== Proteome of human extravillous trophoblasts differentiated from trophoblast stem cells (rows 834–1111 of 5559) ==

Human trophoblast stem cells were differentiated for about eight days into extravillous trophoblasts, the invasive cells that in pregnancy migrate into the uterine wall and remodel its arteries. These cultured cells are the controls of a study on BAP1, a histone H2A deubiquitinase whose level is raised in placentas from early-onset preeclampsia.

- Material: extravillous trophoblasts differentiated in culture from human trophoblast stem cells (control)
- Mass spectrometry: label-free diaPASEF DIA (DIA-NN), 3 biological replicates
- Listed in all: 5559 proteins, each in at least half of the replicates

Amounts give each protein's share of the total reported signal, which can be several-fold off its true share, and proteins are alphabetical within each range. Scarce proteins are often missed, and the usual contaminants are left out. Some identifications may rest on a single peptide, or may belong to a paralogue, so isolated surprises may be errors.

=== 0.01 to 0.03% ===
- ABCE1
- ABCF1
- ABCG2
- ABHD11
- ACADM
- ACAT1
- ACOX1
- ACSL3
- ADA
- ADSS2
- AIMP1
- AKR7A2
- ALDH4A1
- ALDH9A1
- ANXA13/ANXA11
- ANXA4
- AP2A2/AP2A1
- ARHGAP1
- ARL8A/ARL8B
- ATAD3B/ATAD3A/ATAD3C
- ATP1B1
- ATP1B3
- ATP6V0D1
- ATP6V1G1
- BUB3
- C1QBP
- CAB39/CAB39L
- CAD
- CAPN2
- CAPZA1
- CARHSP1
- CCDC6
- CD46
- CD9
- CDV3
- CELF1
- CHMP4B
- CKAP4
- CLPB
- CMAS
- CNN2
- COL4A1/COL4A5
- COPE
- COPG2/COPG1
- CRKL
- CRYZ
- CSH1/CSH2/CSHL1
- CTPS1
- DAG1
- DBI
- DCTN2
- DCXR
- DDB1
- DDT/DDTL
- DNAJC8
- DNM3
- DPP3
- DPP4
- DSG2
- DSP
- DYNC1I2
- DYNC1LI2
- ECHS1
- EDF1
- EFHD2
- EFTUD2
- EIF3F
- EIF3G
- EIF4G2
- EIF4H
- EIF5B
- ELAVL1
- ELOB
- ELOC
- ENAH
- ENPEP
- ENSA/ARPP19
- EPCAM
- ERMP1
- ERO1A
- ERO1B/ERO1A
- FABP5
- FAM3C
- FARSA
- FARSB
- FBL
- FBLN1
- FDFT1
- FDXR
- FEN1
- FKBP2
- FXR1/FXR2/FMR1
- GARS1
- GCSH
- GLOD4
- GLRX3
- GNA14/GNAZ/GNA11/…
- GNAI1
- GNAS
- GNPDA1
- GNS
- GPX4
- GSR
- GSS
- HARS1
- HAS1
- HEBP2
- HEXA
- HMGA1
- HMGB2
- HMGCS1
- HNRNPH2
- HNRNPL
- HSD17B12
- HSP90AB4P
- IARS2
- ILF2
- IPO5
- IST1
- ITGA2
- JAM3
- JPT2
- KIF5B
- KPNA2
- KPNA6
- KYAT3
- LARS1
- LMNB1
- LMNB2
- LRP2
- LRPAP1
- LSM3
- LTA4H
- LUC7L2
- MACF1
- MAGT1
- MAP1LC3B/MAP1LC3A/MAP1LC3B2
- MAP2K2
- MAPK1
- MAPK13/MAPK8/MAPK9/…
- MCAM
- MLEC
- MRPS28
- MTCH2
- MYADM
- MYO1C
- NAA15
- NAP1L1/NAP1L4
- NAPA
- NCSTN
- NDUFB10
- NDUFB4
- NIPSNAP1
- NPC2
- NSF
- NUDT21
- OCIAD1
- ORMDL2/ORMDL3/ORMDL1
- PABPC4
- PAGE4
- PAK2
- PCYOX1
- PDCD10
- PDCD6
- PDIA5
- PDLIM5
- PFDN6
- PFKL/PFKP
- PGAM1
- PGAM5
- PGRMC1
- PLCH1
- PLIN2
- PLIN3
- PLOD1
- PMM2
- PODXL
- POTEB3/POTEF/POTEE/…
- PPME1
- PPP2CB/PPP2CA
- PPP2R2A/PPP2R2C
- PRMT1/PRMT8
- PRPF19
- PRRC1
- PSIP1/HDGF/HDGFL2/…
- PSMA2
- PSMB3
- PSMC6
- PSMD12
- PSMD4
- PSMD6
- PSMD7
- PSME2
- PSPC1
- RAB11B
- RAB1B
- RAB5C
- RCC1
- RER1
- REXO2
- RNPEP
- RP2
- RPS24
- RSL1D1
- RTRAF
- RUVBL1
- RUVBL2
- S100A13
- SARNP
- SBDS
- SCARB2
- SDC1
- SEC13
- SEPTIN11
- SEPTIN2
- SEPTIN6/SEPTIN8/SEPTIN11
- SF1
- SF3B1
- SF3B2
- SF3B3
- SH3GLB1
- SH3GLB2
- SHPRH
- SHTN1
- SLC16A1
- SLC25A11
- SLC25A24
- SLC29A1
- SLC43A2
- SNRPA1
- SNRPB2/SNRPA
- SNU13
- SNX3
- SPINT1
- SPTAN1
- SPTBN2/SPTB/SPTBN1
- SRP9
- SRSF6
- STK3
- STOML2
- STXBP2
- SUMO1P1/SUMO1
- SWAP70
- SYNCRIP
- SYPL1
- TARS3/TARS1
- TENM3
- THEM6
- THRAP3
- TIA1/TIAL1
- TMCO1
- TMED2
- TMED4
- TMED7
- TMEM109
- TMEM167A
- TMEM43
- TMOD1/TMOD3
- TNPO1
- TOP1/TOP1MT
- TPP2
- UBE2K
- UBE2M
- UCHL3
- UFC1
- UGGT2/UGGT1
- UPP1
- UQCRB
- UQCRQ
- USO1
- VAMP8
- VARS1
- VPS29
- VPS4B/FIGNL1/VPS4A
- WFS1
- WLS
- YBX3/YBX1/YBX2
- ZYX